# Homo sapiens CD80 (T-lymphocyte activation antigen CD80)

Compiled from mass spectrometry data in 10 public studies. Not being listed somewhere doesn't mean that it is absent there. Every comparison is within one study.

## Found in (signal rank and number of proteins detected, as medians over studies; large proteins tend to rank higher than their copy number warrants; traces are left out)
- HMy2.C1R cells | rank 2000 of 7700 (1 study)
- mature monocyte-derived dendritic cells (Homo sapiens with human herpesvirus 1) | rank 1900 of 3800 (1 study)
- monocyte-derived mature dendritic cells (Homo sapiens with Human alphaherpesvirus 1) | rank 2200 of 3900 (1 study)
- mature monocyte-derived dendritic cells (Homo sapiens with human herpesvirus 2) | rank 2300 of 3800 (1 study)
- mature monocyte-derived dendritic cells | rank 2200 of 3800 (1 study)
- monocyte-derived mature dendritic cells | rank 2600 of 3900 (1 study)

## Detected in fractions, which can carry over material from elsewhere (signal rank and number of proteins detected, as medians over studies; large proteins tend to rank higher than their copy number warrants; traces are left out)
- BJAB cells, cell surface | rank 62 of 940 (1 study)
- MT-2 cells, extracellular vesicles (Homo sapiens with human T-lymphotropic virus 1) | rank 86 of 570 (1 study)
- C91/PL cells, virions (Homo sapiens with Human T-lymphotropic virus 1) | rank 270 of 2100 (1 study)
- EBV B lymphoblastoid cells, cell surface | rank 420 of 2700 (1 study)
- ARH-77 cells, cell surface | rank 550 of 2500 (1 study)

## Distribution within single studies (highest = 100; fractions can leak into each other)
- EBV B lymphoblastoid cells cell surface 100

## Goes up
- LPS (24 h) vs unstimulated — human iPSC-derived macrophages (KOLF2 line) differentiated in culture — 6.4x (n=3)
- M1 polarization (LPS + IFN-gamma) vs M2 polarization (IL-4 + IL-13) — in vitro polarized macrophages derived from blood monocytes of healthy donors — 10x (n=3)

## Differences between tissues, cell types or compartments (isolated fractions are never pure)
- RS4;11 B-ALL cells vs EBV B lymphoblastoid cells — Homo sapiens cell surface — quantified only in EBV B cells (n=3)

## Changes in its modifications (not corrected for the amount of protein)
- S284 phosphorylation (P33681): 30 min anti-IgM stimulation vs unstimulated, both with DMSO solvent — human BL-2 Burkitt lymphoma cells — 1.6x higher (n=2)
- T4 and/or T9 phosphorylation (P33681): 4 days vs 0 min of differentiation — human pluripotent stem cells differentiating into cerebral organoids — 1.9x lower (n=4)